Cux1 – Homeobox protein cut-like 1, Mus musculus

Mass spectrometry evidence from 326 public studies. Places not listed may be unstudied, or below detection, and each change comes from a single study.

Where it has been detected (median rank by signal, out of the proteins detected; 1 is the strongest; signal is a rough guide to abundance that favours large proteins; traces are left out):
  J774A.1 cells (Mus musculus with Mycobacterium smegmatis)	rank 130 of 430 (1 study)
  intestinal epithelial cells	rank 630 of 7300 (1 study)
  J774A.1 cells	rank 170 of 430 (1 study)
  lung fibroblasts	rank 990 of 7100 (1 study)
  ML-1 cells	rank 1000 of 7000 (1 study)
  tail tendon	rank 610 of 2300 (1 study)
  Th17 cells	rank 1100 of 6000 (1 study)
  GT1-7 cells	rank 1000 of 4200 (1 study)
  monocytic MDSCs	rank 700 of 1900 (1 study)
  CLU177 cells	rank 1100 of 4100 (1 study)
  Paneth cells (Mus musculus with Salmonella enterica)	rank 1200 of 4600 (1 study)
  forebrain	rank 1600 of 7600 (1 study)
  E0771 cells	rank 1400 of 6000 (1 study)
  kidney medullary cells	rank 1200 of 4200 (1 study)
  MH22a cells	rank 1500 of 6300 (1 study)
  Paneth cells	rank 1300 of 4600 (1 study)
  blood progenitor cells	rank 1700 of 8300 (1 study)
  Pfa1 cells	rank 1200 of 4100 (1 study)
  mIMCD-3 cells	rank 1400 of 5100 (2 studies, 1300 to 1500)
  mast cells	rank 1600 of 6600 (1 study)
  hepatoma cells	rank 1900 of 8600 (1 study)
  Hepa 1-6 cells	rank 1800 of 7800 (1 study)
  hematopoietic stem cells	rank 1500 of 4900 (2 studies, 670 to 2300)
  cortical GFP-negative cells	rank 1200 of 3200 (1 study)
  fibroblasts	rank 1800 of 6400 (2 studies)
  preMegE bone marrow progenitors	rank 1500 of 4200 (1 study)
  embryo head	rank 2000 of 7400 (1 study)
  glomeruli	rank 2300 of 9700 (1 study)
  cortical neurons (Mus musculus with West Nile virus)	rank 1700 of 4800 (1 study)
  dorsal root ganglion	rank 2200 of 7900 (3 studies, 1800 to 2600)
  diaphragm	rank 1900 of 6100 (1 study)
  osteoclasts	rank 1500 of 3400 (1 study)
  preCFU-E bone marrow progenitors	rank 1700 of 4400 (1 study)
  bone marrow pro/pre-B cells	rank 1600 of 4200 (1 study)
  Pfa1 embryonic fibroblasts	rank 1300 of 2800 (1 study)
  MutuDC cells	rank 2100 of 6400 (1 study)
  podocytes	rank 1900 of 5500 (2 studies, 1800 to 2000)
  posterior presomitic mesoderm	rank 2200 of 7400 (1 study)
  induced regulatory T cells	rank 1600 of 3800 (1 study)
  sperm	rank 1700 of 4200 (3 studies, 1400 to 2100)
  skeletal muscle	rank 1900 of 5100 (2 studies)
  brain endothelial cells	rank 1900 of 4900 (2 studies, 120 to 3600)
  Ba/F3 cells	rank 2000 of 5300 (2 studies, 1700 to 2200)
  LLC cells	rank 2000 of 5500 (1 study)
  neural stem cells	rank 2300 of 6500 (2 studies, 2200 to 2300)
  kidney glomerulus	rank 2700 of 8800 (1 study)
  bone marrow-derived macrophages	rank 2200 of 6100 (9 studies, middle half 1300 to 3000)
  anterior presomitic mesoderm	rank 2500 of 7500 (1 study)
  peritoneal mast cells	rank 2000 of 4700 (1 study)
  hematopoietic progenitor cells	rank 2400 of 6600 (1 study)
  B16 cells	rank 2200 of 5600 (1 study)
  colon epithelium (Mus musculus with Citrobacter rodentium)	rank 2300 of 6300 (1 study)
  intestinal crypts	rank 1900 of 4100 (1 study)
  MEF cells	rank 2200 of 5100 (1 study)
  Hoxb8-derived macrophages	rank 2200 of 5100 (2 studies, 780 to 3500)
  macrophages	rank 2200 of 5500 (2 studies, 2200 to 2300)
  tenocytes	rank 2400 of 6200 (1 study)
  T cells	rank 2500 of 6800 (2 studies, 540 to 4500)
  Hoxb8-FL cells	rank 1600 of 2600 (1 study)
  KP-1 cells	rank 1900 of 3600 (1 study)
  neocortex	rank 2200 of 5100 (1 study)
  colon epithelial cells	rank 2400 of 5800 (4 studies, 1000 to 3700)
  muscle stem cells	rank 2400 of 5900 (2 studies, 2300 to 2400)
  peritoneal exudate cells	rank 2200 of 4700 (1 study)
  heart	rank 2200 of 4700 (6 studies, 1100 to 4000)
  somites	rank 2700 of 7500 (1 study)
  Hoxb8 progenitor cells	rank 2200 of 4800 (1 study)
  microglia	rank 2600 of 6700 (6 studies, 1100 to 3600)
  NIH-3T3 cells	rank 2500 of 6200 (4 studies, 840 to 2900)
  glomerular endothelial cells	rank 2000 of 4000 (1 study)
  bEnd.3 cells	rank 2300 of 5300 (2 studies, 2300 to 2400)
  cortical neurons	rank 2400 of 5800 (4 studies, 1400 to 3500)
  Neuro-2a cells	rank 2700 of 7200 (2 studies, 1700 to 3700)
  primary neurons	rank 3100 of 9200 (1 study)
  iKras PDAC cells	rank 2300 of 5100 (1 study)
  lymph node T cells	rank 2700 of 7000 (1 study)
  glomerulus	rank 2600 of 6200 (4 studies, 2600 to 3200)
  thymus	rank 3000 of 7900 (2 studies, 2800 to 3100)
  primary myoblasts	rank 2400 of 5000 (2 studies, 1400 to 3300)
  B cells	rank 2800 of 7000 (2 studies, 1400 to 4300)
  gastric epithelial cells	rank 2300 of 4400 (1 study)
  LM3 cells	rank 2600 of 5800 (1 study)
  spinal cord neural stem cells	rank 2500 of 5400 (1 study)
  spinal cord stem cell cultures	rank 2400 of 4900 (1 study)
  liver sinusoidal endothelial cells	rank 2800 of 6500 (1 study)
  BV-2 cells	rank 2700 of 6200 (3 studies, 1800 to 4300)
  spleen B cells	rank 2700 of 5900 (2 studies, 2500 to 2900)
  KPK cells	rank 2100 of 3700 (1 study)
  mesangial cells	rank 2100 of 3500 (1 study)
  naive CD4+ T cells	rank 2400 of 4500 (1 study)
  stomach	rank 3100 of 7700 (3 studies, 2400 to 3800)
  sublingual gland	rank 2200 of 3900 (1 study)
  AML cells	rank 2700 of 5600 (1 study)
  sciatic nerve	rank 2600 of 5200 (2 studies, 2300 to 3000)
  pancreatic islets	rank 3400 of 8400 (3 studies, 1900 to 3500)
  embryonic fibroblasts	rank 3000 of 6500 (16 studies, middle half 1800 to 3800)
  kidney	rank 3000 of 6700 (11 studies, middle half 2300 to 3300)
  lung	rank 2900 of 6000 (12 studies, middle half 2100 to 3600)
  B16-F10 cells	rank 3200 of 7400 (1 study)
  activated CD4+ T cells	rank 2500 of 4400 (1 study)
  immortalized macrophages	rank 2200 of 3400 (2 studies, 1200 to 3200)
  retina	rank 3000 of 6500 (4 studies, 2100 to 3300)
  C2C12 cells	rank 3200 of 7200 (1 study)
  bone marrow monocytes	rank 2400 of 4100 (1 study)
  submandibular gland	rank 2400 of 3900 (1 study)
  NCU10K cells	rank 2300 of 3600 (1 study)
  blood myeloid cells	rank 3000 of 6000 (1 study)
  blastocyst	rank 2800 of 5100 (2 studies, 2000 to 3500)
  cortical astrocytes	rank 3200 of 6500 (1 study)
  natural killer cells	rank 2700 of 4600 (1 study)
  left atrium	rank 2900 of 5500 (1 study)
  spermatocytes	rank 3300 of 7000 (1 study)
  right atrium	rank 2900 of 5500 (1 study)
  pancreas	rank 3400 of 7400 (2 studies)
  intestinal organoids	rank 2700 of 4600 (1 study)
  RAW264.7 cells	rank 2900 of 5100 (4 studies, 1800 to 4000)
  CD4+ T cells	rank 3400 of 7100 (5 studies, 2200 to 5100)
  N9 microglia	rank 3200 of 6300 (1 study)
  left ventricle	rank 2800 of 4900 (1 study)
  lung adenocarcinoma cells	rank 3000 of 5500 (1 study)
  femur	rank 3200 of 6200 (1 study)
  preosteoclasts	rank 3000 of 5600 (1 study)
  large intestine	rank 3500 of 7300 (1 study)
  kidney tubules	rank 3200 of 6100 (2 studies, 2300 to 4000)
  proximal colon	rank 3200 of 5900 (1 study)
  NSC-34 cells	rank 3300 of 6300 (1 study)
  neuroblastoma tumor	rank 3700 of 8200 (2 studies, 3600 to 3900)
  ovary	rank 3500 of 6900 (2 studies, 3300 to 3600)
  small intestine	rank 3000 of 5200 (1 study)
  hepatocytes	rank 3400 of 6600 (3 studies, 2000 to 3500)
  neural retina	rank 3300 of 6200 (2 studies, 2400 to 4200)
  CD8+ T cells	rank 3500 of 6900 (6 studies, 1100 to 4800)
  bone marrow inflammatory monocytes	rank 3500 of 6700 (1 study)
  full-grown oocytes	rank 2800 of 4200 (1 study)
  immortalized bone marrow-derived macrophages	rank 2900 of 4600 (2 studies, 2400 to 3400)
  liver endothelial cells	rank 2700 of 4100 (1 study)
  astrocytes	rank 3500 of 6800 (2 studies, 3000 to 4000)
  embryonic cerebral cortex	rank 3400 of 6200 (2 studies, 3300 to 3400)
  right ventricle	rank 3100 of 5100 (1 study)
  peritoneal macrophages	rank 3600 of 6800 (1 study)
  pancreatic cancer organoids	rank 3100 of 5100 (1 study)
  distal colon	rank 3400 of 6000 (1 study)
  spinal cord macrophages	rank 4000 of 8400 (1 study)
  cultured microglia	rank 3600 of 7000 (1 study)
  forebrain excitatory neurons	rank 3000 of 4700 (1 study)
  cerebral cortex	rank 3800 of 7500 (2 studies, 3600 to 3900)
  brain	rank 3800 of 7600 (7 studies, 2700 to 4800)
  epididymal white adipose tissue	rank 3400 of 5900 (2 studies, 1900 to 4900)
  colon	rank 4000 of 8200 (4 studies, 2600 to 4200)
  mini-oocytes	rank 3500 of 6000 (1 study)
  liver	rank 3700 of 6600 (20 studies, middle half 3000 to 4200)
  small intestine epithelium	rank 3200 of 4900 (1 study)
  round spermatids	rank 3800 of 7000 (1 study)
  pancreatic cancer cells	rank 3900 of 7100 (1 study)
  forearm bone	rank 3700 of 6400 (1 study)
  activated B cells	rank 4100 of 7800 (2 studies, 3700 to 4400)
  bone marrow	rank 4000 of 7600 (2 studies, 3800 to 4300)
  pelvis	rank 3600 of 6100 (1 study)
  late 1-cell embryo	rank 3400 of 5200 (2 studies, 3300 to 3500)
  cardiac outflow tract	rank 3700 of 6200 (1 study)
  cerebellum	rank 3800 of 6600 (5 studies, 2800 to 4800)
  splenic red pulp macrophages	rank 3800 of 6400 (1 study)
  IMG microglial cells	rank 4200 of 7700 (2 studies, 3600 to 4700)
  striatum	rank 4200 of 7800 (3 studies, 3500 to 5200)
  heart left ventricle	rank 3400 of 5100 (1 study)
  activated splenocytes	rank 3400 of 5000 (1 study)
  testis	rank 4100 of 7200 (3 studies, 3600 to 4400)
  ileum	rank 3800 of 6100 (1 study)
  lung tumor	rank 3600 of 5500 (1 study)
  spermatogonia	rank 3800 of 5900 (2 studies, 3200 to 4300)
  brown adipose tissue	rank 3800 of 6100 (3 studies, 2500 to 4800)
  spleen	rank 4400 of 7900 (6 studies, 1900 to 5600)
  pancreatic epithelial cells	rank 3600 of 5400 (1 study)
  small cell lung cancer cells	rank 3800 of 5700 (1 study)
  MIN6 cells	rank 4600 of 8300 (1 study)
  adipose tissue	rank 4100 of 6500 (1 study)
  cytotoxic T cells	rank 4200 of 6800 (3 studies, 3000 to 4400)
  hippocampus	rank 4300 of 7100 (4 studies, 1800 to 4500)
  subcutaneous white adipose tissue	rank 4300 of 6900 (2 studies, 2900 to 5600)
  Th2 cells	rank 4400 of 7200 (2 studies, 4400 to 4500)
  gonadal white adipocytes	rank 4600 of 7600 (1 study)
  thalamus	rank 5100 of 8800 (1 study)
  spinal cord	rank 4700 of 6900 (1 study)
  visceral adipose tissue	rank 5400 of 8700 (1 study)
  subcutaneous adipose tissue	rank 5500 of 8700 (1 study)
  embryonic stem cells	rank 5100 of 7200 (1 study)
  thoracic aorta	rank 5400 of 7900 (1 study)

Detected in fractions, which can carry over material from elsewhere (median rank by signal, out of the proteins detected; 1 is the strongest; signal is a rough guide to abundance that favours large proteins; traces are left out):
  COPI vesicles	rank 94 of 560 (1 study)
  forebrain excitatory neurons, nucleus	rank 290 of 2100 (1 study)
  embryonic fibroblasts, chromatin gradient fraction 5	rank 170 of 570 (1 study)
  intestine, integral membranes	rank 380 of 1900 (1 study)
  C2C12 cells, nucleus	rank 880 of 5800 (1 study)
  brain, pericentric heterochromatin	rank 820 of 2800 (1 study)
  early differentiated embryonic stem cells, chromatin	rank 1200 of 4200 (1 study)
  embryonic stem cells, chromatin	rank 1700 of 7900 (1 study)
  bone marrow, membranes	rank 2200 of 8900 (1 study)
  bone marrow, cytoplasm	rank 2100 of 8000 (1 study)

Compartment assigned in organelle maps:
  nucleus	RAW264.7 cells

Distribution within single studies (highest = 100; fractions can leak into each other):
  microglia 100, cultured microglia 50, BV-2 cells 36
  kidney 100, liver 69, brain 55
  dorsal root ganglion 100, sciatic nerve 15, paw skin 14
  cerebellum 100, olfactory bulb 76, frontal cortex 58, striatum 48, down to hippocampus 37
  fractions of 4T1 cells: 2800 g pellet 100, motile vesicles 97, large extracellular vesicles 52, small extracellular vesicles 27, down to blebbisomes 21

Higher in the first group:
  Myc knockout vs control, in splenic follicular B cells from mice, sorted and activated in culture with anti-IgM and IL-4 for 24 h: 2x (n=3)
  activated vs naive, in primary B cells from mouse lymph nodes: 1.6x (n=3)
  blastocyst vs full-grown oocyte, in blastocysts from C57BL/6J female x PWK/PhJ male mice, cultured in vitro from 8-cell embryos vs full-grown oocytes of C57BL/6J female mice: quantified only in Blastocyst (n=2)
  wild-type C. rodentium-attached cells (6 dpi) vs uninfected, in EpCAM+ colonic epithelial cells sorted from distal colon of C57BL/6 mice: 1.6x (n=3)
  CRM12 C. rodentium-attached cells (6 dpi) vs uninfected, in EpCAM+ colonic epithelial cells sorted from distal colon of C57BL/6 mice: 1.5x (n=3)
  cardiomyocyte Rhot1/2 knockout vs control, at 4 weeks of age, in left ventricular heart tissue of mice with cardiomyocyte-selective Rhot1/2 deletion or controls: 1.4x (n=6)
  high-fat diet-induced obesity vs chow-fed control, in inguinal white adipose tissue of adult male C57BL/6J mice: 1.7x (n=5)
  hepatocyte Tsc1 knockout with RagA GTP vs wild type, in livers of adult female mice after 24 h fasting: 1.4x (n=4)
  osmotic stress (sucrose 450 mosm/L, 24 h) vs control medium, both mock transfected, in mouse embryonic fibroblast (MEF) cells: 1.5x (n=5)
  APP NL-G-F knock-in vs wild type, 12 months old, in CD11b-positive microglia isolated from cerebrum of mice: 2x (n=3)
  BB94 vs DMSO, in conditioned medium of cultured pancreatic cancer cells derived from KPCP mouse tumors: quantified only in BB94 (n=3)
  spared nerve injury vs sham surgery, 14 days after, in sciatic nerve of 4-week-old female mice: 1.5x (n=5)

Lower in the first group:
  ZNG1 mutant vs wild type, both with Beng50, in cultured mouse cells with mutant ZNG1 vs cultured mouse cells with wild-type ZNG1: 1.6x (n=4)
  heterozygous Chchd10 mutant knock-in vs wild type, in heart tissue of mice: 1.3x (n=4)
  day 4 neutrophils vs day 0 progenitors, control cells, in neutrophils differentiated from mouse Hoxb8 cells for 4 days vs mouse Hoxb8 cell-derived progenitors, before differentiation: 6.4x (n=3)
  LPS (24 h) vs untreated, in immortalized mouse macrophages (wild type): 2.2x (n=3)
  LPS (6 h) vs untreated, in MARCKS knockout cells, in immortalized mouse macrophages with CRISPR MARCKS knockout: 1.7x (n=3)
  30% caloric restriction vs ad libitum feeding, both with vehicle, in kidney of adult male C57Bl6 mice: 1.5x (n=5)
  4 weeks vs 1 week of age, in kidney of C57BL/6J mice: 1.7x (n=10)
  24 h 2D culture of primary hepatocytes vs whole liver, in primary hepatocytes isolated from liver of adult male C57BL/6NTac mice and 2D-cultured vs liver of adult male C57BL/6NTac mice: 1.8x (n=8)
  IFN-γ activation vs resting, in phagosomes isolated from RAW264.7 mouse macrophages: 2.1x (n=3)
  14-week-old vs 4-week-old females, in sciatic nerve of C57BL/6J mice: 1.8x (n=3)

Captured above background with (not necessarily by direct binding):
  HA-IKZF1 wild-type pull-down vs control cells pull-down, in anti-HA pull-downs from mouse B3 pre-B cells: 41x (n=3)
  anti-beta-catenin pull-down vs IgG control pull-down, in wild-type cells, in BCR-ABL1 transformed mouse pre-B leukemia cells expressing Ikzf1 and Ikzf3 (non-targeting control CRISPR), anti-beta-catenin pull-downs vs BCR-ABL1 transformed mouse pre-B leukemia cells expressing Ikzf1 and Ikzf3 (non-targeting control CRISPR), anti-IgG control pull-downs: quantified only in WT beta-catenin IP (n=3)
  anti-beta-catenin pull-down vs IgG control pull-down, in Ikzf1/Ikzf3 knockout cells, in BCR-ABL1 transformed mouse pre-B leukemia cells with Ikzf1 and Ikzf3 dual CRISPR knockout, anti-beta-catenin pull-downs vs BCR-ABL1 transformed mouse pre-B leukemia cells with Ikzf1 and Ikzf3 dual CRISPR knockout, anti-IgG control pull-downs: quantified only in KO beta-catenin IP (n=3)
  anti-beta-catenin pull-down vs control IgG, in immunoprecipitates from BCR-ABL1-transformed mouse pre-B leukemia cells with inducible beta-catenin stabilization: quantified only in beta-catenin IP (n=3)
  ATG7(2) pull-down vs empty vector pull-down, in anti-FLAG pull-downs from Atg7 knockout mouse embryonic fibroblasts: quantified only in ATG7(2) bait (n=3)
  Mta2-GFP pull-down vs untagged control pull-down, in anti-GFP pull-downs from nuclear extracts of mouse E14 embryonic stem cells: quantified only in Mta2 bait (n=3, technical repeats)
  BMAL1 pull-down vs control IgG, in anti-BMAL1, anti-CLOCK and control IgG chromatin pull-downs from crosslinked nuclear extracts of kidney of adult C57BL/6N mice: quantified only in Kidney BMAL1 (n=4)
  LysoTag (L+) lysosome IP vs control (L-) IP, in lysosome immunoprecipitates from liver of adult mice: 44x (n=3)
  BMAL1 pull-down vs IgG control, ZT7, in chromatin immunoprecipitates from formaldehyde-crosslinked lung of C57BL/6N mice: quantified only in BMAL1 ZT7 (n=3)
  anti-TBL1XR1 pull-down vs anti-FLAG control pull-down, in anti-TBL1XR1 pull-downs from mouse MIN6 insulinoma cells vs anti-FLAG control pull-downs from mouse MIN6 insulinoma cells: 2.5x (n=4)
  double-stranded ISD vs single-stranded ISD DNA, in nucleic acid affinity pull-downs from lysates of mouse RAW 264.7 macrophages: 1100x (n=4)

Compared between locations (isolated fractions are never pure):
  MoVes vs small EVs, in extracellular vesicles from mouse 4T1 breast cancer cells: 4.1x higher (n=3)
  MoVes vs large EVs, in extracellular vesicles from mouse 4T1 breast cancer cells: 1.6x higher (n=3)
  cerebellum vs frontal cortex, in Mus musculus: 1.6x higher (n=8)
  dorsal spinal cord vs dorsal root ganglia, in Mus musculus: quantified only in DRG (n=6)
  kidney vs brain, in Mus musculus: 1.8x higher (n=2)
  kidney vs liver, ZT4, in Mus musculus nuclear extract: 2.9x higher (n=3)
  kidney vs liver, ZT7, in Mus musculus nuclear extract: 3.3x higher (n=3)
  exosomes vs parental cell lysate, in Mus musculus T-cell blasts: quantified only in CD4 exosomes (n=3)
  TIS vs parental cell lysate, in Mus musculus T-cell blasts: quantified only in CD8 TIS (n=3)

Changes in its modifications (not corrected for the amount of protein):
  S1199 and/or S1200 phosphorylation (H3BK24): BCNU and auranofin (2 h) vs untreated, both stimulated with insulin, in 3T3-L1 adipocytes differentiated in culture from fibroblasts: 2.3x higher (n=4)
  S1204 phosphorylation (H3BLS0): JAK2 V617F vs wild-type JAK2, both untreated, in mouse Ba/F3 pro-B cells expressing JAK2: 8.2x higher (n=4)
  S1204 phosphorylation (H3BLS0): EPO vs untreated, wild-type JAK2, in mouse Ba/F3 pro-B cells expressing JAK2: 5.3x higher (n=4)
  S1205 phosphorylation (H3BLS0): JAK2 V617F vs wild-type JAK2, both untreated, in mouse Ba/F3 pro-B cells expressing JAK2: quantified only in V617F untreated (n=4)
  S1207 phosphorylation (H3BLS0): ruxolitinib and EPO vs EPO alone, wild-type JAK2, in mouse Ba/F3 pro-B cells expressing JAK2: 3.2x lower (n=4)
  S1210 and/or S1211 phosphorylation (P53564): insulin (100 nM, 10 min) vs no insulin, in control cells, in mouse 3T3-L1 adipocytes differentiated in culture: quantified only in control insulin (n=6)
  S1210 and/or S1211 phosphorylation (P53564): insulin (100 nM, 10 min) vs no insulin, in dexamethasone-treated cells, in mouse 3T3-L1 adipocytes differentiated in culture: quantified only in dex insulin (n=4)
  S1210 and/or S1211 phosphorylation (P53564): insulin (100 nM, 10 min) vs no insulin, in MPQ-treated cells, in mouse 3T3-L1 adipocytes differentiated in culture: quantified only in MPQ insulin (n=4)
  S1318 phosphorylation (H3BJQ9): 32 °C vs 37 °C, both in 350 mOsm/l medium, in quiescent primary lung fibroblasts from mice, grown to confluence in culture: 1.3x higher (n=2)
  S1322 phosphorylation (H3BLS0): EPO vs untreated, wild-type JAK2, in mouse Ba/F3 pro-B cells expressing JAK2: quantified only in WT EPO (n=4)
  S1322 phosphorylation (H3BLS0): ruxolitinib and EPO vs EPO alone, wild-type JAK2, in mouse Ba/F3 pro-B cells expressing JAK2: quantified only in WT EPO (n=4)
  S1326 phosphorylation (H3BLS0): JAK2 V617F vs wild-type JAK2, both untreated, in mouse Ba/F3 pro-B cells expressing JAK2: 1.5x higher (n=4)
  S1326 phosphorylation (H3BLS0): EPO vs untreated, wild-type JAK2, in mouse Ba/F3 pro-B cells expressing JAK2: 1.6x higher (n=4)
  S1330 phosphorylation (H3BJQ9): 32 °C vs 37 °C, both in 350 mOsm/l medium, in quiescent primary lung fibroblasts from mice, grown to confluence in culture: 1.3x higher (n=2)
  S1332 phosphorylation (P53564): insulin (100 nM, 10 min) vs no insulin, in control cells, in mouse 3T3-L1 adipocytes differentiated in culture: 2.5x lower (n=6)
  S1332 phosphorylation (P53564): HBSS starvation (1 h) vs fed DMEM, in ULK1-re-expressing cells, in ULK1/ULK2 double knockout mouse embryonic fibroblasts: 1.9x higher (n=5)
  S1467 phosphorylation (P53564): insulin (100 nM, 10 min) vs no insulin, in control cells, in mouse 3T3-L1 adipocytes differentiated in culture: 14x higher (n=6)
  S1467 phosphorylation (P53564): insulin (100 nM, 10 min) vs no insulin, in dexamethasone-treated cells, in mouse 3T3-L1 adipocytes differentiated in culture: 7.8x higher (n=4)
  S1467 phosphorylation (P53564): insulin (100 nM, 10 min) vs no insulin, in TNF-treated cells, in mouse 3T3-L1 adipocytes differentiated in culture: 13x higher (n=4)
  S1467 phosphorylation (P53564): insulin (100 nM, 10 min) vs no insulin, in MPQ-treated cells, in mouse 3T3-L1 adipocytes differentiated in culture: 54x higher (n=4)
  S1467 phosphorylation (P53564): chronic insulin vs untreated, both insulin-stimulated, in mouse 3T3-L1 adipocytes differentiated in culture: 10x lower (n=4)
  S1471 phosphorylation (P53564): insulin (100 nM, 10 min) vs no insulin, in antimycin A-treated cells, in mouse 3T3-L1 adipocytes differentiated in culture: 8.5x higher (n=4)
  S1506 phosphorylation (P53564): day 3 vs day 1 after plating, wild-type Erk1, in mouse NIH3T3 cell clones stably expressing human Erk1: 2.1x higher (n=3)
  S284 phosphorylation (P53564): human ULK1 re-expression vs vector control, both starved in HBSS, in ULK1/ULK2 double knockout mouse embryonic fibroblasts: 8x higher (n=5)
  S37 phosphorylation (H3BLS0): 450 mOsm/l medium vs 350 mOsm/l control, both at 37 °C, in quiescent primary lung fibroblasts from mice, grown to confluence in culture: 1.6x higher (n=2)
  S37 phosphorylation (H3BLS0): 32 °C vs 37 °C, both in 350 mOsm/l medium, in quiescent primary lung fibroblasts from mice, grown to confluence in culture: 1.6x higher (n=2)
  S96 phosphorylation (H3BJL7): JAK2 V617F vs wild-type JAK2, both untreated, in mouse Ba/F3 pro-B cells expressing JAK2: 1.5x higher (n=4)
  T894 and/or S898 phosphorylation (H3BLS0): JAK2 V617F vs wild-type JAK2, both untreated, in mouse Ba/F3 pro-B cells expressing JAK2: quantified only in WT untreated (n=4)
  Y362 phosphotyrosine (P70403): Fgfr2 lacking exon 18 vs full-length Fgfr2, in mouse NMuMG mammary epithelial cells stably expressing the indicated construct: 2.1x lower (n=3)
  Y557 phosphotyrosine (P70403): Fgfr2 lacking exon 18 vs full-length Fgfr2, in mouse NMuMG mammary epithelial cells stably expressing the indicated construct: 2x lower (n=3)
  Y571 phosphotyrosine (P70403): Fgfr2 lacking exon 18 vs full-length Fgfr2, in mouse NMuMG mammary epithelial cells stably expressing the indicated construct: 2x lower (n=3)
  Y575 phosphotyrosine (P70403): Fgfr2 lacking exon 18 vs full-length Fgfr2, in mouse NMuMG mammary epithelial cells stably expressing the indicated construct: 2.1x lower (n=3)
  Y594 phosphotyrosine (P70403): Fgfr2 lacking exon 18 vs full-length Fgfr2, in mouse NMuMG mammary epithelial cells stably expressing the indicated construct: 2.3x lower (n=3)